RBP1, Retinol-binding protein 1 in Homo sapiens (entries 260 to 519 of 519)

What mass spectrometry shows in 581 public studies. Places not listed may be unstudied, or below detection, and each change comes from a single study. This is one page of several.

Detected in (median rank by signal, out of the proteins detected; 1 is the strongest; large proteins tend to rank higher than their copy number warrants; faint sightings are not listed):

• hepatocyte spheroids — rank 2300 of 3700 (1 study)
• A673 cells — rank 2900 of 5900 (2 studies, 2300 to 3500)
• colorectal tumor — rank 3000 of 6100 (3 studies, 910 to 3100)
• HepAD38 cells — rank 2500 of 4400 (1 study)
• dermal lymphatic endothelial cells — rank 2600 of 4600 (1 study)
• stratum corneum — rank 2300 of 3500 (1 study)
• pancreatic tumor epithelium — rank 2200 of 3200 (1 study)
• placental villi — rank 2200 of 3200 (1 study)
• placental villi (Homo sapiens with Zika virus) — rank 2200 of 3200 (1 study)
• heart left ventricle — rank 3200 of 6800 (2 studies, 3000 to 3500)
• NIH:OVCAR-3 cells — rank 2800 of 4900 (1 study)
• iPSC-derived astrocytes (Homo sapiens with JC polyomavirus) — rank 3500 of 7600 (1 study)
• NALM-6 cells — rank 3700 of 8100 (1 study)
• Expi293F cells — rank 2400 of 3400 (1 study)
• occipital cortex — rank 2500 of 3800 (1 study)
• BT-474 cells — rank 3700 of 8000 (2 studies, 3500 to 3800)
• soleus muscle — rank 2500 of 3600 (1 study)
• HepG2 cells — rank 3600 of 7500 (12 studies, middle half 2700 to 4200)
• urothelial tumor cells — rank 2600 of 3700 (1 study)
• vertebra — rank 3200 of 5700 (1 study)
• colon — rank 2800 of 4400 (5 studies, 1600 to 4400)
• colon mucosa — rank 2900 of 4600 (2 studies, 2800 to 3000)
• blastocyst — rank 3300 of 5800 (1 study)
• limbal epithelial stem cells — rank 2800 of 4100 (1 study)
• temporal cortex — rank 2800 of 4300 (1 study)
• SK-OV-3 cells — rank 2900 of 4400 (2 studies, 2500 to 3200)
• urothelial cells (Homo sapiens with BK polyomavirus) — rank 3800 of 7500 (1 study)
• urothelial cells — rank 3800 of 7500 (1 study)
• CaOV3 cells — rank 3100 of 5000 (1 study)
• interventricular septum — rank 3300 of 5400 (1 study)
• jejunal enterocytes — rank 3500 of 6200 (1 study)
• liver spheroids — rank 3500 of 5900 (1 study)
• microglia — rank 3900 of 7200 (1 study)
• Merkel cell carcinoma xenograft tumor (Homo sapiens with Mus musculus) — rank 4800 of 11000 (1 study)
• renal proximal tubular epithelial cells (Homo sapiens with BK polyomavirus) — rank 3700 of 6400 (1 study)
• Calu-3 cells (Homo sapiens with Severe acute respiratory syndrome coronavirus 2) — rank 4100 of 7500 (2 studies, 4100 to 4200)
• transplanted colon organoids — rank 3900 of 6700 (1 study)
• MCF-7 cells — rank 4100 of 7400 (1 study)
• NT2-D1 cells — rank 3400 of 4800 (1 study)
• cancer-associated fibroblasts — rank 3900 of 6400 (1 study)
• renal proximal tubular epithelial cells — rank 3900 of 6400 (1 study)
• Hep3B2.1-7 cells — rank 4000 of 6600 (1 study)
• kidney endothelial cells — rank 4500 of 8500 (1 study)
• lung endothelial cells — rank 4700 of 8500 (1 study)
• melanoma — rank 3900 of 6100 (2 studies, 3300 to 4500)
• hTERT RPE-1 cells — rank 4500 of 7800 (2 studies, 4200 to 4800)
• Jurkat cells — rank 4600 of 8000 (2 studies, 4200 to 5000)
• Flp-In 293 cells — rank 4500 of 7700 (1 study)
• foreskin fibroblasts — rank 4900 of 8800 (1 study)
• A549 cells — rank 4300 of 6700 (2 studies, 3800 to 4900)
• LS180 cells — rank 5600 of 11000 (1 study)
• trophectoderm-like cells — rank 5000 of 8600 (1 study)
• BT-549 cells — rank 4700 of 7000 (1 study)
• T-REx-293 cells — rank 4800 of 7100 (2 studies, 3600 to 5900)
• colon organoids — rank 4900 of 7500 (1 study)
• cholangiocytes — rank 4900 of 7500 (1 study)
• 1321N1 cells — rank 6200 of 11000 (1 study)
• H441 cells — rank 5200 of 7600 (1 study)
• SK-MEL-28 cells — rank 6500 of 11000 (1 study)

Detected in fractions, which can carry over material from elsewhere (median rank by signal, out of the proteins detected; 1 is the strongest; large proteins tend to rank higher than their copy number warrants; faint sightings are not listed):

• iPSC-derived motor neurons, synaptosomes — rank 40 of 3300 (1 study)
• NCI-H2081 cells, culture medium — rank 36 of 1400 (1 study)
• SW480 cells, culture medium — rank 66 of 3700 (2 studies, 42 to 91)
• retina, lysis buffer extract — rank 140 of 4400 (1 study)
• blood, depleted of abundant proteins — rank 76 of 1100 (1 study)
• retina, RIPA buffer extract — rank 180 of 4600 (1 study)
• spinal microtissues, culture medium — rank 78 of 830 (1 study)
• iPSC-derived astrocytes, culture medium — rank 160 of 3100 (1 study)
• retinal pigment epithelium, mitochondria-enriched fraction — rank 180 of 4100 (1 study)
• NBL-S cells, plasma membrane — rank 360 of 4800 (1 study)
• iPSC-derived cortical neurons, insoluble fraction — rank 370 of 3200 (1 study)
• SK-N-BE(2)-C cells, plasma membrane — rank 500 of 4900 (1 study)
• iPSC-derived astrocytes, extracellular vesicles — rank 470 of 3600 (1 study)
• HBEC34-KT cells, culture medium — rank 310 of 1400 (1 study)
• SH-SY5Y cells, plasma membrane — rank 630 of 4600 (1 study)
• fetal cortex cerebroids, cellular CHAPS-soluble fraction — rank 490 of 2700 (1 study)
• hippocampus, lysis buffer extract — rank 640 of 4300 (1 study)
• neuroblastoma xenograft, plasma membrane — rank 630 of 4300 (1 study)
• HCT116 cells, culture medium — rank 490 of 2500 (1 study)
• NB-EBC1 cells, plasma membrane — rank 710 of 5000 (1 study)
• neuroblastoma tumoroids, culture medium — rank 350 of 1200 (1 study)
• HCT116 cells, cytoplasm — rank 600 of 3000 (2 studies, 570 to 630)
• amniotic fluid, extracellular vesicles — rank 640 of 3400 (3 studies, 390 to 750)
• hippocampus, RIPA buffer extract — rank 780 of 4200 (1 study)
• kidney organoids, extracellular matrix — rank 750 of 3500 (1 study)
• SH-SY5Y cells, extracellular neuromelanin-like granules — rank 550 of 1900 (1 study)
• fetal cortex cerebroids, soluble ECM fraction — rank 730 of 2800 (1 study)
• kidney organoids, cellular fraction — rank 920 of 4100 (1 study)
• spinal cord, synaptoneurosomes — rank 1100 of 5500 (1 study)
• iPSC-derived astrocytes, extracellular vesicles (Homo sapiens with JC polyomavirus) — rank 1000 of 3600 (1 study)
• NGP cells, plasma membrane — rank 1400 of 5500 (1 study)
• brain white matter, myelin — rank 1300 of 4600 (1 study)

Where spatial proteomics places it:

• cytosol — U2OS cells, NCI-H1975 cells, Flp-In 293 cells, HEK293 cells, SGBS preadipocytes, iNeurons, iPSC-CMs

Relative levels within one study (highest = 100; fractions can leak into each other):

• autonomic ganglia cancer cell lines 100, bone cancer cell lines 46, endometrium cancer cell lines 43, central nervous system cancer cell lines 21, down to biliary tract cancer cell lines 6
• HCC70 cells 100, HCC1937 cells 54, HCC1954 cells 49, HCC1187 cells 39, down to LCC2 cells 16
• SUM149PT cells 100, HCC1143 cells 71, MDA-MB-157 cells 23, BT-20 cells 22, down to T47D cells 13
• cortical neurons 100, neural progenitor cells 58, induced pluripotent stem cells 6
• embryoid bodies 100, induced pluripotent stem cells 39, foreskin fibroblasts 11
• induced pluripotent stem cells 100, RKO cells 8, HT-29 cells 3
• embryoid bodies 100, embryonic stem cells 27, foreskin fibroblasts 23
• embryonic stem cells 100, embryoid bodies 77, foreskin fibroblasts 36
• NALM-6 cells 100, P30-OHKUBO cells 64, HAL-01 cells 54, COG-LL-402h cells 28, down to MOLT-16 cells 4
• TT cells 100, COR-L24 cells 98, SU.86.86 cells 42
• induced pluripotent stem cells 100, iPSC-derived endothelial cells 75
• SK-N-AS cells 100, HEK293T cells 34, Jurkat cells 26, CAL-33 cells 15
• HCT116 cells 100, U2OS cells 92, RPE1 cells 17, HEK293T cells 14
• Hep3B cells 100, HepG2 cells 78, Huh7 cells 44, SNU-182 cells 33, down to SNU-387 cells 1
• SK-MEL-147 cells 100, LPS141 cells 8
• SW1990 cells 100, PANC-1 cells 6
• U2OS cells 100, HEK293 cells 12, HepG2 cells 1, GAMG cells 1, down to K562 cells 1
• astrocytes membranes 100, GIN8 cells membranes 63, GIN28 cells membranes 9
• KURAMOCHI cells 100, OVSAHO cells 83, NIH:OVCAR-3 cells 7, CaOV3 cells 6, down to IGROV1 cells 2

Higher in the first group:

• human A431 epidermoid carcinoma cells; gefitinib (48 h) vs untreated, both with control siRNA: 1.3x (n=3)
• human A431 epidermoid carcinoma cells; gefitinib (48 h) vs untreated, both with BCL6 siRNA: 1.8x (n=3)
• primary normal human bronchial epithelial cells (NHBE) grown in culture; SARS-CoV-2 infection vs mock, both vehicle-treated: 1.5x (n=6)
• engineered cardiac microtissues from human embryonic stem cell-derived cardiomyocytes and fibroblasts; hESC-macrophage engraftment vs no macrophages, day 3: 1.5x (n=7)
• engineered cardiac microtissues from human embryonic stem cell-derived cardiomyocytes and fibroblasts; hESC-macrophage engraftment vs no macrophages, day 14: 1.7x (n=9)
• cultured human cells (FamC set); Torin vs DMSO: 1.3x (n=4)
• normal human dermal fibroblasts cultured in vitro; conversion into adipocyte-like cells vs non-converted fibroblasts: quantified only in Adipocyte-like (n=6)
• embryoid bodies differentiated from human hi12 iPSCs vs human hi12 induced pluripotent stem cells; embryoid bodies vs iPSCs: 2.6x (n=3)
• embryoid bodies differentiated from human H9 embryonic stem cells vs human H9 embryonic stem cells; embryoid body differentiation vs undifferentiated stem cells: 3.6x (n=3)
• patient-derived GNS166 glioma stem cells cultured as adherent neural stem cell cultures; 5 µM FRB44 vs untreated: 2x (n=4)
• patient-derived GNS166 glioma stem cells cultured as adherent neural stem cell cultures; 5 µM FRB56 vs untreated: 1.7x (n=4)
• human HEK293T cells; chronic heat stress 39 °C for 4 days vs 37 °C, wild type: 1.6x (n=3)
• human HEK293T cells; chronic heat stress 39 °C for 4 days vs 37 °C, Hsp90α knockout: 2.5x (n=3)
• human HEK293T cells; chronic heat stress 39 °C for 4 days vs 37 °C, Hsp90β knockout: 2.8x (n=3)
• human HEK293T cells; DMAC1 knockout vs wild type: 1.6x (n=3)
• human HEK293T cells; NDUFB10 knockout vs wild type: 1.9x (n=3)
• hepatic progenitor cells (day 9 of differentiation) derived from human embryonic stem cells; HNF4A DNA-binding domain deletion vs wild type, at day 9: 2.6x (n=4)
• immature hepatocytes (day 16 of differentiation) derived from human embryonic stem cells; HNF4A DNA-binding domain deletion vs wild type, at day 16: 2.6x (n=4)
• human embryonic stem cell-derived skeletal muscle myotubes (GENEA016 line) differentiated in culture; testosterone, follistatin and myokine cocktail combined vs untreated: 2x (n=3)
• human HT29 colorectal cancer cells; PHD2 and GSTP1 double knockout vs control: 2.6x (n=3)
• proliferative early-passage human IMR90 lung fibroblasts; serum starvation (0.01% FBS, 1 day) vs complete medium: 1.6x (n=3)
• human hiPSC-derived Ngn2-induced neurons vs human hiPSCs; Ngn2-induced neurons (18 days) vs hiPSCs: 42x (n=2)
• human iPSC-derived NGN2-induced glutamatergic neurons; differentiation time point 10 vs time point 1: 4.9x (n=2)
• H9 human embryonic stem cells differentiating into induced neurons by NGN2 induction; day 1 vs day 0 of neuronal differentiation: 2.2x (n=2)
• H9 human embryonic stem cells differentiating into induced neurons by NGN2 induction; day 2 vs day 0 of neuronal differentiation: 4.1x (n=2)
• H9 human embryonic stem cells differentiating into induced neurons by NGN2 induction; day 4 vs day 0 of neuronal differentiation: 6.4x (n=2)
• H9 human embryonic stem cells differentiating into induced neurons by NGN2 induction; day 6 vs day 0 of neuronal differentiation: 9.4x (n=2); this study has 4 more such comparisons
• human iPSC-derived NGN2-induced glial-free excitatory neurons (igNeurons) differentiated from iPSCs; 9 days of differentiation vs undifferentiated iPSCs: 33x (n=3)
• human iPSC-derived NGN2-induced glial-free excitatory neurons (igNeurons) differentiated from iPSCs; day 40 neurons vs undifferentiated iPSCs: 56x (n=3)
• human iPSC-derived cells carrying doxycycline-inducible NGN2, cultured feeder-free; day 7 of neuronal induction vs undifferentiated iPSCs: 4x (n=3)
• human iPSC-derived cells carrying doxycycline-inducible NGN2, cultured feeder-free; day 14 of neuronal induction vs undifferentiated iPSCs: 3.8x (n=3)
• human induced pluripotent stem cells 201B7 vs human dermal fibroblasts HDF1388 in culture; iPSC 201B7 vs parental dermal fibroblasts: 9.3x (n=3)
• human induced pluripotent stem cells differentiated into keratinocytes in culture; day 17 of differentiation vs day 0: 3.3x (n=5)
• human KOLF2.1J iPSCs differentiated into neurons in culture; day 3 of neuronal differentiation vs undifferentiated iPSCs: 3.9x (n=5)
• human KOLF2.1J iPSCs differentiated into neurons in culture; day 7 of neuronal differentiation vs undifferentiated iPSCs: 10x (n=5)
• human KOLF2.1J iPSCs differentiated into neurons in culture; day 10 of neuronal differentiation vs undifferentiated iPSCs: 16x (n=5)
• human KOLF2.1J iPSCs differentiated into neurons in culture; day 14 of neuronal differentiation vs undifferentiated iPSCs: 17x (n=5); this study has 2 more such comparisons
• human NGN3-inducible iPSC-derived neurons (NGN3m line) differentiated in culture; day 1 vs day 0 of doxycycline-induced NGN3 differentiation: 3.7x (n=3)
• human NGN3-inducible iPSC-derived neurons (NGN3m line) differentiated in culture; day 3 vs day 0 of doxycycline-induced NGN3 differentiation: 7.5x (n=3)
• human NGN3-inducible iPSC-derived neurons (NGN3m line) differentiated in culture; day 5 vs day 0 of doxycycline-induced NGN3 differentiation: 3.2x (n=3)
• human Ff-I01 iPSCs differentiated into hepatocyte-like cells in 2D culture; day 4 of differentiation vs day 0 iPSCs: 1.5x (n=2)
• human jejunal enteroids derived from adult stem cells; apical-out suspension culture vs Matrigel culture, both in differentiation medium for 6 days: 1.7x (n=4)
• kidney organoids differentiated from human induced pluripotent stem cells; day 34 vs day 22 of differentiation: 1.7x (n=3)
• RIPA-soluble protein fraction of human liver tissue; severe alcohol-related hepatitis vs healthy liver: 1.5x (n=11)
• human LUHMES cells differentiated towards neurons in culture; day 15 of differentiation vs day 0, wild type: quantified only in WT day 15 (n=3)
• early-stage non-small cell lung cancer tumours; squamous cell carcinoma vs adenocarcinoma: 1.6x (n=32)
• early-stage non-small cell lung cancer tumours; large cell neuroendocrine carcinoma vs adenocarcinoma: 2.2x (n=10)
• human MHH-ES-1 Ewing sarcoma cells with doxycycline-inducible EWSR1-FLI1 shRNA; doxycycline-induced EWSR1-FLI1 knockdown vs untreated: 2.3x (n=3)
• human iPSC-derived patterned motor neurons; differentiation time point 10 vs time point 1: 8.1x (n=2)
• conditioned medium of immortalized Duchenne muscular dystrophy human myotubes; TGFb1 (20 ng/ml, 5 h) vs untreated, both with control siRNA: 3.1x (n=3)
• conditioned medium of immortalized Duchenne muscular dystrophy human myotubes; TGFb1 (20 ng/ml, 5 h) vs untreated, both with SETDB1 knockdown: 5.5x (n=3)
• human NCI-H1944 lung adenocarcinoma cells; IFN-γ (24 h) vs no IFN-γ, both with negative control siRNA: 1.7x (n=3)
• human NCI-H1944 lung adenocarcinoma cells; IFN-γ (48 h) vs no IFN-γ, both with negative control siRNA: 1.7x (n=3)
• neural progenitor cells differentiated from human induced pluripotent stem cells vs human induced pluripotent stem cells; neural progenitor cells vs pluripotent stem cells: 10x (n=6)
• human PANC-1 pancreatic cancer cells; RMC-7977 (168 h) vs DMSO: 6x (n=3)
• human RD embryonal rhabdomyosarcoma cells; STAU1 knockdown vs control: 10x (n=3)
• human ReNcell neural stem cells differentiated into neurons; day 8 vs day 0 of neuronal induction, 2D culture: 1.7x (n=2)
• human ReNcell neural stem cells differentiated into neurons; day 18 vs day 0 of neuronal induction, 2D culture: 1.8x (n=2)
• human RPE1 cells arrested in G1 with palbociclib; palbociclib 6 days vs 2 days: 1.4x (n=3)
• in vitro differentiated human SGBS adipocytes; rosiglitazone vs DMSO (8 days): 1.5x (n=3)
• in vitro differentiated human SGBS adipocytes; 10 µM TBBPA vs DMSO (8 days): 2.3x (n=4)
• in vitro differentiated human SGBS adipocytes; 10 µM TBBPS vs DMSO (8 days): 1.5x (n=4)
• in vitro differentiated human SGBS adipocytes; 10 µM TCBPA vs DMSO (8 days): 1.7x (n=4)
• human SH-SY5Y neuroblastoma cells; retinoic acid (7 days) vs vehicle: 4.5x (n=3)
• human SH-SY5Y neuroblastoma cells; differentiated vs undifferentiated, wild type: 3.8x (n=3)
• human SH-SY5Y neuroblastoma cells; retinoic acid in 10% FBS for 6 days vs undifferentiated: 1.7x (n=3)
• human SH-SY5Y neuroblastoma cells; retinoic acid then retinoic acid plus TPA in 10% FBS for 6 days vs undifferentiated: 1.8x (n=3)
• human SH-SY5Y neuroblastoma cells; retinoic acid in 3% FBS for 6 days vs undifferentiated: 3.2x (n=3)
• human SH-SY5Y neuroblastoma cells; retinoic acid then retinoic acid plus TPA in 3% FBS for 6 days vs undifferentiated: 2.3x (n=3)
• human SKOV3-IP1 ovarian cancer cells; 500 nM decitabine vs untreated: quantified only in decitabine (n=3)
• human pluripotent stem cells differentiating into cerebral organoids; 8 days vs 0 min of differentiation: 5.1x (n=4)
• human SW1222 colorectal cancer cells; acidic pH 6.4 vs pH 7.4, both in hypoxia: 2.9x (n=3)
• laser-microdissected grey matter of temporal cortex from human post-mortem brain; semantic dementia vs non-demented controls: 2.2x (n=22)
• post-mortem middle temporal lobe grey matter from human donors; early-onset Alzheimer's disease vs age-matched cognitively unimpaired younger controls: 1.6x (n=11)

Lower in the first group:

• albumin-depleted amniotic fluid from pregnant women; about 31-33 weeks vs about 20 weeks of gestation: 1.5x (n=7)
• extracellular vesicles isolated from human amniotic fluid; term vs second trimester gestation: 4.2x (n=6)
• primary human brain astrocytes cultured from healthy cortical tissue; HIV-1 and SARS-CoV-2 co-infection vs mock: 1.4x (n=3)
• brain organoids derived from human induced pluripotent stem cells; prototypic OROV BeAn infection vs mock: 1.6x (n=3)
• embryoid bodies differentiated from human HS980 embryonic stem cells vs human HS980 embryonic stem cells; embryoid body differentiation vs undifferentiated stem cells: 1.3x (n=3)
• human EW-22 Ewing sarcoma cells with doxycycline-inducible EWSR1-FLI1 shRNA; doxycycline-induced EWSR1-FLI1 knockdown vs untreated: 1.7x (n=3)
• microdissected parenchymal regions of pancreas from pancreatic ductal adenocarcinoma patients; neoplastic parenchyma vs histologically healthy acinar parenchyma: 13x (n=9)
• human HAP1 cells; USP18 knockout vs wild type, both treated with IFN: 1.6x (n=3)
• human HCT116 colorectal cancer cells; BRG1 knockout after 8 months vs early time point: 2.6x (n=2)
• human Flp-In T-REx HEK293 cells inducibly expressing V5-FLAG-tagged GCase or empty vector; L444P GCase overexpression vs empty vector: 1.4x (n=2)
• human HT-29 colorectal adenocarcinoma cells; CAVIN1 knockdown vs non-targeting control siRNA: 4.9x (n=6)
• human Huh7 hepatoma cells; MERS-CoV infection (24 h) vs mock: 1.4x (n=3)
• NP-40-soluble fraction of human IMR90 lung fibroblasts; replicative senescent vs proliferative: quantified only in Proliferative (n=4)
• NP-40-soluble fraction of human IMR90 lung fibroblasts; replicative senescent vs proliferative, both ATP-supplemented: quantified only in Proliferative ATP (n=4)
• human IMR90 lung fibroblasts; replicative senescent vs proliferative cells: quantified only in Proliferative (n=4)
• human IMR90 lung fibroblasts; replicative senescence vs proliferative cells: quantified only in Proliferative (n=4)
• human IMR90 lung fibroblasts; replicative senescence vs proliferative: quantified only in Proliferative (n=4)
• human IMR90 lung fibroblasts; replicative senescence vs proliferative, both treated with 8 uM Bortezomib for 4 h: quantified only in Prolif. + Bortezomib (n=4)
• human induced pluripotent stem cells differentiated into keratinocytes in culture; passage 0 vs day 17 of differentiation: 3.5x (n=5)
• human NGN3-inducible iPSC-derived neurons (NGN3m line) differentiated in culture; day 5 vs day 3 of doxycycline-induced NGN3 differentiation: 2.4x (n=3)
• human iPSC-derived (KOLF2.1J) neurons differentiated for 21 days; HSV-1 (MOI 1, 5 days) vs mock infection: 2x (n=3)
• human Ff-I01 iPSCs differentiated into hepatocyte-like cells in 2D culture; day 7 of differentiation vs day 0 iPSCs: 1.3x (n=3)
• human Ff-I01 iPSCs differentiated into hepatocyte-like cells in 2D culture; day 11 of differentiation vs day 0 iPSCs: 1.3x (n=3)
• human Ff-I01 iPSCs differentiated into hepatocyte-like cells in 2D culture; day 13 of differentiation vs day 0 iPSCs: 1.9x (n=3)
• human Ff-I01 iPSCs differentiated into hepatocyte-like cells in 2D culture; day 17 of differentiation vs day 0 iPSCs: 3x (n=2)
• human Ff-I01 iPSCs differentiated into hepatocyte-like cells in 2D culture; day 21 of differentiation vs day 0 iPSCs: 2x (n=3)
• human jejunal enteroids derived from adult stem cells; basal-out suspension culture vs Matrigel culture, both in differentiation medium for 6 days: 6.1x (n=4)
• liver tissue from patients with hepatocellular carcinoma; hepatocellular carcinoma tumor vs adjacent non-tumor tissue: 5x (n=124)
• liver tissue of hepatocellular carcinoma patients; hepatocellular carcinoma tumor vs matched adjacent non-tumor tissue: 8.3x (n=8)
• immune cell-depleted cell pellets (tumor, hepatocyte and stromal cells) from liver tissue of patients with hepatocellular carcinoma; hepatocellular carcinoma tumor vs adjacent non-tumorous liver: 4.2x (n=29)
• formalin-fixed paraffin-embedded non-small cell lung cancer tissue; lung adenocarcinoma vs squamous cell carcinoma: 2.2x (n=14)
• human monocyte-derived M0 macrophages differentiated in culture with M-CSF; extracellular ORF8 (48 h) vs mock: 1.5x (n=3)
• chromatin-enriched fraction of human H9 naive pluripotent stem cells; DNMT3L knockout vs wild type: 2.2x (n=3)
• formalin-fixed paraffin-embedded pancreas tissue from people; pancreatic ductal adenocarcinoma vs normal: 6.2x (n=9)
• pancreatic cells differentiated in vitro from human embryonic stem cell line HUES8; day 59 duct-like organoids vs day 13 pancreatic progenitors: 14x (n=3)
• human induced pluripotent stem cell-derived retinal pigment epithelium monolayers; 48 h after enzymatic dissociation vs undissociated monolayer: 1.8x (n=3)
• human RPE1 cells arrested in G1 with palbociclib; enlarged cells vs contact-inhibited cells, both in palbociclib for 6 days: 3.4x (n=3)
• human SH-SY5Y neuroblastoma cells; heterozygous USP7 knockout vs wild type, undifferentiated: 2x (n=3)
• human SW620 colorectal adenocarcinoma cells vs human SW480 colorectal adenocarcinoma cells; SW620 vs SW480 cells: 1.5x (n=3)
• single-cell-derived spheroids of human SW620 colorectal cancer cells vs single-cell-derived spheroids of human SW480 colorectal cancer cells; SW620 (lymph node metastasis-derived) vs SW480 (primary tumour-derived): 12x (n=11)
• human naive pluripotent stem cells differentiated in 2D culture toward trophectoderm; 2% DMSO vs N2B27 medium without DMSO: 2.1x
• human U-2 OS osteosarcoma cells; CPSF6 knockdown vs non-silencing control, both at 37 °C: 1.8x (n=4)
• human U-2 OS osteosarcoma cells; CPSF6 knockdown vs non-silencing control, both at 32 °C: 1.6x (n=4)
• human U-2 OS osteosarcoma cells; CPSF6 knockdown vs non-silencing control, both at 39 °C: 2.1x (n=4)
• primary human umbilical vein endothelial cells (HUVEC); 1 mM glyoxal (48 h) vs untreated: 1.8x (n=4)

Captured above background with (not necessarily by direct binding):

• primary high-grade serous ovarian cancer cells derived from patient ascites and cultured ex vivo; 3D spheres enriched for cancer stem cells vs adherent 2D culture: 2.2x (n=10)

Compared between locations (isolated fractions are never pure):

• guanidine-HCl extracts of thoracic aortic aneurysm tissue from patients; heparin cation exchange peak vs protein extract: 4.9x lower (n=4)
• archival FFPE triple-negative breast cancer tissue, laser-microdissected cellular neighborhoods; immune-enriched vs tumor-enriched cellular neighborhood: 3.5x lower (n=4)
• cortical brain tissue of healthy adult humans; isolated cerebral vessels vs bulk cortical tissue: 3.4x lower (n=4)
• FACS-sorted cells from human cerebral organoids carrying a DCX-YFP reporter; DCX-YFP high vs DCX-YFP negative cells, time point 1: 3.2x higher (n=3)
• Homo sapiens; embryonic stem cells vs foreskin fibroblasts: quantified only in hESCs (n=3)
• laser-microdissected epithelial cells from human fallopian tube lesions and high-grade serous carcinoma; FOXJ1-positive vs FOXJ1-negative epithelium: 1.6x higher (n=25)
• Homo sapiens; fibroblasts vs iPSCs: 3.7x lower (n=3)
• Homo sapiens; foreskin fibroblasts vs HS980 embryonic stem cells: 2.8x lower (n=3)
• Homo sapiens; HCT116 vs HCT15 cells, both with BSA vehicle: quantified only in HCT116 BSA (n=6)
• Homo sapiens HEK293F cells; nuclear fraction vs cytoplasmic fraction: quantified only in cytoplasm input (n=4)
• Homo sapiens; HepG2 cells vs PH5CH hepatocytes: 12x higher (n=3)
• Homo sapiens; HLE cells vs PH5CH hepatocytes: 4.2x lower (n=3)
• Homo sapiens; HT-29 cells vs iPSCs: 29x lower (n=3)
• Homo sapiens; HUVECs vs iPSCs: quantified only in iPSC (n=3)
• Homo sapiens; hiPS cells vs HEK293 cells, both carrying inducible KRAB-dCas9: 3.1x higher (n=3)
• Homo sapiens iPSC-derived cortical neurons; neurites vs somata, wild-type ZNF804A: 2.1x higher (n=5)
• Homo sapiens; KURAMOCHI vs NIHOVCAR3 cells: 15x higher (n=6)
• Homo sapiens; KURAMOCHI vs CAOV3 cells: 17x higher (n=6)
• human neural stem cells; nucleus vs whole cell input: 2.8x lower (n=4)
• human neural stem cells; nucleus vs cytosol: 3.8x lower (n=4)
• Homo sapiens; hSYN1::dTomato+ neurons vs SOX2::EGFP+ progenitors at day 60: 1.3x higher (n=3)
• Homo sapiens; hSYN1::dTomato+ neurons vs SOX2::EGFP+ progenitors at day 120: 1.3x lower (n=3)
• Homo sapiens; ductal organoids vs exocrine tissue: 37x lower (n=2)
• Homo sapiens; islets vs exocrine tissue, non-pregnant: 1.5x lower (n=6)
• Homo sapiens; RKO cells vs iPSCs: 13x lower (n=3)
• human SW480 colorectal cancer cells; small extracellular vesicles vs cell lysate: 1.7x higher (n=3)
• human SW620 colorectal cancer cells; large extracellular vesicles vs cell lysate: 1.7x higher (n=3)

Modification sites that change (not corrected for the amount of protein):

• K93 acetylation (P09455): human HAP1 cells; MS-275 (3 µM, 24 h) vs untreated: 1.4x higher (n=3)